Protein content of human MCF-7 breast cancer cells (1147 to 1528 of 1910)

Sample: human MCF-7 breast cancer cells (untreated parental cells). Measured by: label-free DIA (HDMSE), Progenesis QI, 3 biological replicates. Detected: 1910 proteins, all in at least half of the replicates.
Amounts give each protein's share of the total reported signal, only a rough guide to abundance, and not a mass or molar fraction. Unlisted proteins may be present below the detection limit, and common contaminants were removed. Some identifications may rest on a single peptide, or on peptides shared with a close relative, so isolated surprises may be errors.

rank	gene	protein_id	amount (ppm)	seen_in
1147	AK2	P54819	130	2/3
1148	EML5	Q05BV3	130	3/3
1149	DLAT	H0YDD4	130	3/3
1150	ETF1	B7Z7P8	130	3/3
1151	CAP2	P40123	130	3/3
1152	VPS45	Q9NRW7	130	3/3
1153	DNM3	Q9UQ16	130	3/3
1154	CBR3	O75828	130	3/3
1155	PRKAG1	P54619	130	3/3
1156	MYG1	F8VQQ3	130	3/3
1157	PRMT1	Q99873	130	3/3
1158	ROCK1	Q13464	130	2/3
1159	PAK3	O75914	130	3/3
1160	RBM39	Q14498	130	3/3
1161	SEC24D	O94855	130	2/3
1162	PAK1	Q13153	130	3/3
1163	DYNC1LI2	O43237	130	3/3
1164	ELAC2	Q9BQ52	130	3/3
1165	WARS1	P23381	130	3/3
1166	NUP210	Q8TEM1	130	2/3
1167	UBA2	Q9UBT2	130	3/3
1168	PUF60	Q9UHX1	130	3/3
1169	CHN1	P15882	130	3/3
1170	HERC4	Q5GLZ8	130	2/3
1171	SRP68	Q9UHB9	130	2/3
1172	GGCT	O75223	130	3/3
1173	LARP1	Q6PKG0	130	3/3
1174	UPF1	A0A994J4L7	130	3/3
1175	MYO1C	O00159	120	3/3
1176	GNA13	Q14344	120	3/3
1177	DICER1	A0A8Q3WLH8	120	2/3
1178	ACACA	Q13085	120	3/3
1179	FAM91A1	Q658Y4	120	3/3
1180	RESF1	Q9HCM1	120	2/3
1181	XPO5	Q9HAV4	120	3/3
1182	WNK1	F5GWT4	120	2/3
1183	FAF2	Q96CS3	120	3/3
1184	ATP2A1	O14983	120	2/3
1185	TMED2	F5GX39	120	3/3
1186	DNAH2	Q9P225	120	2/3
1187	TRIP13	Q15645	120	3/3
1188	MIS18BP1	Q6P0N0	120	3/3
1189	PLIN3	O60664	120	3/3
1190	AIMP1	A0A8C8MUD1	120	3/3
1191	AGO1	Q5TA58	120	2/3
1192	PFN2	G5E9Q6	120	3/3
1193	PDS5B	Q9NTI5	120	3/3
1194	CIRBP	Q14011	120	3/3
1195	DDX18	Q9NVP1	120	2/3
1196	NUDT21	O43809	120	3/3
1197	ABCE1	P61221	120	3/3
1198	RFC1	P35251	120	2/3
1199	EFCAB6	Q5THR3	120	2/3
1200	PIK3C2A	O00443	120	2/3
1201	RHOC	Q5JR05	120	3/3
1202	GLOD4	Q9HC38	120	3/3
1203	SIPA1L1	O43166	120	3/3
1204	TFCP2	A0A8I5KWR0	120	3/3
1205	GNA12	Q03113	120	3/3
1206	UTY	O14607	120	2/3
1207	KRT20	P35900	120	2/3
1208	APC2	O95996	120	2/3
1209	RGPD4	Q7Z3J3	120	2/3
1210	UBAP2L	Q5VU79	120	3/3
1211	UQCRFS1	P47985	120	3/3
1212	FHAD1	B1AJZ9	120	2/3
1213	MAPK3	P27361	120	3/3
1214	RAPH1	C9K0J5	120	2/3
1215	PEG3	Q9GZU2	120	3/3
1216	CTNND1	H0YC95	120	2/3
1217	AGK	E9PC15	120	2/3
1218	MPRIP	A0A494BZV2	120	2/3
1219	LRRFIP2	Q9Y608	120	3/3
1220	HK2	E9PB90	120	3/3
1221	KHDRBS1	Q07666	120	2/3
1222	SERPINB6	A0A2R8YD12	110	3/3
1223	AKR7A2	H3BLU7	110	3/3
1224	CTPS1	P17812	110	3/3
1225	ARPC3	O15145	110	3/3
1226	ZNF71	M0R0C0	110	2/3
1227	LMNB2	Q03252	110	2/3
1228	CLIP1	P30622	110	2/3
1229	FARSA	K7ER00	110	2/3
1230	FEN1	P39748	110	3/3
1231	MYO15A	Q9UKN7	110	2/3
1232	RHOA	P61586	110	3/3
1233	PSMD7	P51665	110	3/3
1234	CBX3	Q13185	110	2/3
1235	DHRS4	Q9BTZ2	110	3/3
1236	BICDL2	A0A2R8Y2X6	110	2/3
1237	A0A1W2PQ90	A0A1W2PQ90	110	2/3
1238	DNM1	Q05193	110	3/3
1239	TWF1	Q12792	110	3/3
1240	GSK3A	A8MT37	110	2/3
1241	NUP205	Q92621	110	2/3
1242	BPNT2	Q9NX62	110	2/3
1243	ANP32D	O95626	110	3/3
1244	M0QZK8	M0QZK8	110	3/3
1245	TRIP12	Q14669	110	2/3
1246	TKFC	Q3LXA3	110	3/3
1247	LGALS1	P09382	110	3/3
1248	TPD52L2	O43399	110	2/3
1249	RPS10P5	Q9NQ39	110	3/3
1250	CPNE9	Q8IYJ1	110	3/3
1251	RAP1B	P61224	110	2/3
1252	ACTR3	B4DXW1	110	3/3
1253	CGN	Q9P2M7	110	2/3
1254	MLH1	A0A087WX20	110	2/3
1255	RAPGEF2	A0A994J7S7	110	2/3
1256	SLFN5	Q08AF3	110	2/3
1257	ATL3	F5H6I7	110	3/3
1258	UBE3A	A0A6Q8PHE5	110	2/3
1259	PPP1CB	A0A8V8TQ71	110	3/3
1260	ASMTL	O95671	110	3/3
1261	MYO3A	Q8NEV4	110	3/3
1262	EIF5	P55010	110	3/3
1263	ARFGAP2	G5E9L0	110	3/3
1264	ISOC1	Q96CN7	110	3/3
1265	MTHFD2	P13995	110	2/3
1266	XRN2	Q9H0D6	110	2/3
1267	ATP5PB	P24539	110	2/3
1268	FAH	P16930	110	3/3
1269	SSR4	P51571	110	3/3
1270	NIPSNAP1	Q9BPW8	110	2/3
1271	UNC45A	Q9H3U1	110	3/3
1272	BCLAF1	Q9NYF8	110	3/3
1273	ARHGAP42	E9PJK4	110	2/3
1274	TBCA	E5RJD8	110	2/3
1275	EPS15	P42566	100	3/3
1276	CAPNS2	Q96L46	100	3/3
1277	RPL32	P62910	100	2/3
1278	GSK3B	P49841	100	2/3
1279	BLVRA	P53004	100	3/3
1280	PPP1CA	P62136	100	3/3
1281	FGR	P09769	100	2/3
1282	TBK1	A0A494C045	100	3/3
1283	SH3GLB2	Q9NR46	100	2/3
1284	ACOT7	O00154	100	3/3
1285	SEPTIN11	Q9NVA2	100	3/3
1286	GNAI3	P08754	100	3/3
1287	DCTN2	Q13561	100	3/3
1288	SARS1	Q5T5C7	100	2/3
1289	RPL36	Q9Y3U8	100	2/3
1290	TSNAXIP1	E7ENJ7	100	3/3
1291	ATM	Q13315	100	2/3
1292	MAGED2	Q9UNF1	100	3/3
1293	IPO11	Q9UI26	100	2/3
1294	A0A1B0GVF1	A0A1B0GVF1	100	2/3
1295	HMOX2	P30519	100	3/3
1296	ECT2	Q9H8V3	100	2/3
1297	SYN3	O14994	100	2/3
1298	NASP	P49321	100	3/3
1299	PCYOX1	Q9UHG3	100	2/3
1300	CERS2	Q5SZE1	100	2/3
1301	DUOX1	Q9NRD9	100	3/3
1302	SSRP1	Q08945	100	2/3
1303	NIT2	Q9NQR4	100	3/3
1304	HACD3	Q9P035	100	2/3
1305	PAFAH1B1	A0A6Q8PG63	100	3/3
1306	ADH5	P11766	100	2/3
1307	PNPT1	Q8TCS8	100	3/3
1308	KATNAL2	Q8IYT4	100	2/3
1309	TOMM40	O96008	100	2/3
1310	ABHD11	Q8NFV4	99	2/3
1311	ITGAE	P38570	99	2/3
1312	GFUS	E9PP14	99	3/3
1313	CFAP54	Q96N23	98	2/3
1314	SCIN	Q9Y6U3	98	3/3
1315	MAPK1	P28482	98	3/3
1316	HM13	Q8TCT9	97	3/3
1317	BAG3	O95817	97	3/3
1318	ITGB1	P05556	97	2/3
1319	ARHGAP23	A0A9L9PXS4	97	2/3
1320	RSL1D1	O76021	97	3/3
1321	MIF	P14174	97	3/3
1322	LCP1	P13796	97	3/3
1323	FGFR1	A0A994J419	97	3/3
1324	NLN	E9PCB6	97	3/3
1325	CPNE5	Q9HCH3	97	3/3
1326	KMT2B	A0A8I5KWL4	97	2/3
1327	PCDH15	A2A3E7	97	2/3
1328	PDHB	P11177	96	3/3
1329	CA2	P00918	96	3/3
1330	UBTF	P17480	96	2/3
1331	ADK	P55263	95	2/3
1332	MX1	A0A7P0Z4E0	95	2/3
1333	DDX19A	I3L0H8	95	3/3
1334	CCDC47	Q96A33	95	3/3
1335	GNAL	P38405	95	3/3
1336	RBMXL3	Q8N7X1	94	3/3
1337	ARPC2	O15144	94	3/3
1338	TFAM	Q00059	93	3/3
1339	CPNE1	F2Z2V0	93	3/3
1340	AP3D1	O14617	93	3/3
1341	AP3B1	O00203	93	3/3
1342	F8W031	F8W031	93	3/3
1343	TARDBP	K7EN94	92	3/3
1344	MYH8	P13535	92	2/3
1345	EIF4B	P23588	92	2/3
1346	OGDH	Q02218	92	3/3
1347	CREBBP	Q92793	92	2/3
1348	AKR7L	Q8NHP1	91	3/3
1349	PTPRQ	A0A087X0B9	91	2/3
1350	EIF2AK2	P19525	91	3/3
1351	TCHH	Q07283	91	3/3
1352	RRM1	P23921	91	3/3
1353	CSNK2A3	Q8NEV1	90	3/3
1354	TNKS1BP1	Q9C0C2	90	2/3
1355	ARHGAP21	A0A7P0TAS2	90	2/3
1356	MYO1B	O43795	90	2/3
1357	FLII	Q13045	89	2/3
1358	LETM1	O95202	89	3/3
1359	FUBP3	Q96I24	89	3/3
1360	MTMR10	Q9NXD2	89	2/3
1361	EPB41L4B	Q9H329	89	3/3
1362	PCK2	Q16822	89	2/3
1363	TOP2A	P11388	88	2/3
1364	SEC23A	F5H365	88	3/3
1365	BLTP3B	A0JNW5	88	2/3
1366	RAB11FIP1	Q6WKZ4	88	2/3
1367	RGS22	Q8NE09	88	2/3
1368	RALB	P11234	88	3/3
1369	CAND2	O75155	88	2/3
1370	PDE6A	P16499	87	2/3
1371	DDX50	Q9BQ39	87	2/3
1372	LUC7L3	J3KPP4	87	2/3
1373	RO60	P10155	87	3/3
1374	EIF2A	Q9BY44	87	3/3
1375	UQCRC1	P31930	87	3/3
1376	KLC2	Q9H0B6	86	2/3
1377	MCM4	A0A3B3IT92	86	2/3
1378	TNPO1	A0A7P0Z4D3	86	3/3
1379	STK39	Q9UEW8	86	3/3
1380	RPS5	M0R0F0	86	3/3
1381	ZNF534	Q76KX8	86	2/3
1382	CDK9	P50750	86	2/3
1383	OXSR1	O95747	85	3/3
1384	ANKRD36C	A0A8J8YUB5	85	2/3
1385	SNRPB	P14678	85	3/3
1386	XRRA1	Q6P2D8	85	2/3
1387	DUOX2	X6RAN8	85	2/3
1388	H3C1	P68431	85	2/3
1389	SH3BGRL	O75368	85	3/3
1390	HARS2	P49590	85	2/3
1391	PPP1CC	P36873	85	3/3
1392	SRP14	P37108	84	3/3
1393	GTF2IRD2B	Q6EKJ0	84	3/3
1394	MSH2	P43246	84	3/3
1395	RAP1A	P62834	84	2/3
1396	PDLIM1	O00151	84	2/3
1397	ALDH3A2	P51648	84	3/3
1398	CDK18	Q07002	84	2/3
1399	RGPD2	P0DJD1	84	2/3
1400	RGPD1	F8VYC4	84	2/3
1401	DBNL	Q9UJU6	83	3/3
1402	PDZRN3	Q9UPQ7	83	2/3
1403	MARS1	P56192	83	2/3
1404	SON	P18583	83	2/3
1405	SNRPA1	P09661	83	3/3
1406	NNT	Q13423	83	2/3
1407	ATP1A4	Q13733	83	3/3
1408	YES1	J3QRU1	83	2/3
1409	PRXL2A	Q9BRX8	82	3/3
1410	MCM3	P25205	82	3/3
1411	CCAR2	Q8N163	81	3/3
1412	DECR1	Q16698	81	3/3
1413	SEMA3A	Q14563	81	2/3
1414	ABHD10	Q9NUJ1	81	3/3
1415	SNRNP70	P08621	81	3/3
1416	ASNS	P08243	81	3/3
1417	MYEF2	A0A0A0MR39	80	2/3
1418	TMOD3	Q9NYL9	80	3/3
1419	ACAA1	H7C131	80	2/3
1420	FBXW10	Q5XX13	80	2/3
1421	PSMB6	P28072	79	2/3
1422	EFL1	Q7Z2Z2	79	2/3
1423	UBA6	A0AVT1	79	3/3
1424	VPS4A	Q9UN37	79	3/3
1425	GRIPAP1	Q4V328	79	2/3
1426	COPE	O14579	79	3/3
1427	UFL1	O94874	79	2/3
1428	CLPX	O76031	79	3/3
1429	CMPK1	P30085	79	3/3
1430	NRAS	P01111	79	3/3
1431	SEPTIN8	C9JV02	78	3/3
1432	I3L4J1	I3L4J1	78	3/3
1433	OTUB1	F5GYN4	78	3/3
1434	EHD3	Q9NZN3	78	3/3
1435	HAT1	O14929	78	3/3
1436	ERP44	A0A8I5KW59	77	3/3
1437	TXNL1	O43396	77	2/3
1438	STAG2	Q8N3U4	77	2/3
1439	PPFIA3	O75145	77	2/3
1440	WWC2	Q6AWC2	77	2/3
1441	PPP2R1B	P30154	76	3/3
1442	ALDH6A1	Q02252	76	2/3
1443	DAPK1	P53355	76	2/3
1444	LRRFIP1	Q32MZ4	76	2/3
1445	A0A994J514	A0A994J514	76	3/3
1446	B4DEV8	B4DEV8	76	3/3
1447	A0A494C1T6	A0A494C1T6	76	3/3
1448	EML6	Q6ZMW3	75	2/3
1449	FEM1B	Q9UK73	75	2/3
1450	ANXA11	P50995	75	2/3
1451	SF3A3	Q12874	75	3/3
1452	CLASP2	O75122	75	2/3
1453	EFHD2	Q96C19	75	3/3
1454	GNAI2	P04899	75	3/3
1455	SMS	P52788	75	3/3
1456	ACTR1B	P42025	75	3/3
1457	CPNE8	E7ENV7	75	2/3
1458	RPS6KA1	Q15418	75	2/3
1459	CKMT1A	P12532	74	3/3
1460	SLC25A11	Q02978	74	2/3
1461	SNRPN	P63162	74	3/3
1462	NSF	P46459	74	2/3
1463	MYL12B	O14950	74	2/3
1464	MYL12A	J3QRS3	74	2/3
1465	GSTM5	Q5T8R1	74	2/3
1466	GSTM2	P28161	74	2/3
1467	TSFM	P43897	73	3/3
1468	RPS26	P62854	73	3/3
1469	FBP2	O00757	73	2/3
1470	MET	P08581	73	2/3
1471	PLXNB3	Q9ULL4	73	2/3
1472	NUDT5	A6NFX8	73	3/3
1473	DHRS7	Q9Y394	72	2/3
1474	HARS1	A0A6Q8PHA5	72	2/3
1475	GIGYF2	I1E4Y6	72	3/3
1476	TIAL1	Q01085	72	3/3
1477	hCG_2043426	F6QDS0	72	3/3
1478	DDX19B	Q9UMR2	72	3/3
1479	PAPSS1	O43252	72	3/3
1480	H3C15	Q71DI3	71	2/3
1481	GNAI1	P63096	71	3/3
1482	ARL8B	Q9NVJ2	71	2/3
1483	ERC1	G8JLD3	71	3/3
1484	PPP2CA	P67775	71	3/3
1485	CTNNA2	P26232	71	3/3
1486	YKT6	A0A7I2V4L6	71	2/3
1487	VPS4B	O75351	71	3/3
1488	COX5A	P20674	70	3/3
1489	PRPF19	Q9UMS4	70	2/3
1490	HK3	P52790	70	3/3
1491	PPP1R7	Q15435	70	2/3
1492	SARNP	F8VZQ9	70	2/3
1493	H0YHG0	H0YHG0	70	2/3
1494	ENSA	Q5T5H1	70	3/3
1495	H3-3B	K7ES00	70	2/3
1496	BLK	P51451	69	2/3
1497	POR	H0Y4R2	69	3/3
1498	GNAT3	A8MTJ3	69	3/3
1499	SEPTIN14	Q6ZU15	69	3/3
1500	SMC4	Q9NTJ3	69	2/3
1501	MLEC	F5H1S8	69	2/3
1502	USP39	B9A018	69	3/3
1503	GSPT1	P15170	69	3/3
1504	DHRS4L2	H0YKN3	69	3/3
1505	ELOB	I3L0M9	69	2/3
1506	HSD17B12	A0A1B0GVY6	69	3/3
1507	TRIO	E7EWP2	68	2/3
1508	ARPP19	P56211	68	3/3
1509	TIA1	C9JTN7	68	3/3
1510	NEURL4	Q96JN8	68	2/3
1511	TAOK1	Q7L7X3	68	2/3
1512	CHD1L	Q86WJ1	67	2/3
1513	SEC24C	P53992	67	3/3
1514	GRHPR	Q9UBQ7	67	3/3
1515	LCK	E9PKQ8	67	2/3
1516	PLB1	Q6P1J6	67	3/3
1517	ACAT2	Q9BWD1	67	2/3
1518	CDH1	P12830	67	2/3
1519	SRSF3	A0A087X2D0	66	2/3
1520	DDT	P30046	66	2/3
1521	PPP2CB	P62714	66	3/3
1522	RNH1	P13489	66	3/3
1523	CDK17	Q00537	66	2/3
1524	SQLE	Q14534	66	2/3
1525	GAPVD1	Q14C86	65	2/3
1526	EYS	Q5T1H1	65	2/3
1527	COPS4	D6RFN0	65	2/3
1528	TIGAR	Q9NQ88	65	3/3